Sus scrofa ATP6V0A1 V-type proton ATPase subunit a [A0A287BC33]

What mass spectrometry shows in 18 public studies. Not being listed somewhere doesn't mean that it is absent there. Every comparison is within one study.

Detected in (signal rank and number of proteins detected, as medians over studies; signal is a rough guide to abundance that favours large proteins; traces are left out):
- pituitary gland; #120 of 6400 (1 study)
- cerebral cortex; #140 of 4600 (1 study)
- caudate nucleus; #160 of 5100 (1 study)
- anterior pituitary cells; #400 of 6400 (1 study)
- kidney; #600 of 3300 (1 study)
- pancreas; #900 of 6500 (2 studies, 340 to 1500)
- granulosa cells; #1100 of 4300 (1 study)
- oocytes; #750 of 1700 (1 study)
- proximal colon; #1300 of 3500 (1 study)
- cecum; #1500 of 3500 (1 study)
- lung; #1700 of 4600 (1 study)
- right atrium; #1800 of 5200 (1 study)
- lung; #2100 of 6100 (1 study)
- heart; #1300 of 2400 (1 study)
- endometrium; #2000 of 5100 (1 study)
- left atrium; #2000 of 5200 (1 study)
- liver; #2100 of 5600 (1 study)
- duodenum; #1700 of 3500 (1 study)
- distal colon; #1700 of 3200 (1 study)
- pancreatic ductal organoids; #2900 of 8300 (1 study)
- jejunum; #2000 of 3500 (1 study)
- right ventricle; #2800 of 5000 (1 study)
- longissimus dorsi muscle; #3400 of 5100 (1 study)

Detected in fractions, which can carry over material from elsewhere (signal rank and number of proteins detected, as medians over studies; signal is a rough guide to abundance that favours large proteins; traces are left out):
- gastric parietal cells, tubulovesicles; #190 of 2400 (1 study)
- gastric parietal cells, stimulation-associated vesicles; #220 of 2400 (1 study)

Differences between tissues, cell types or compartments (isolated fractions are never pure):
- left atrium vs left ventricle [heart tissue biopsies of pigs]: 7.1x higher (n=3)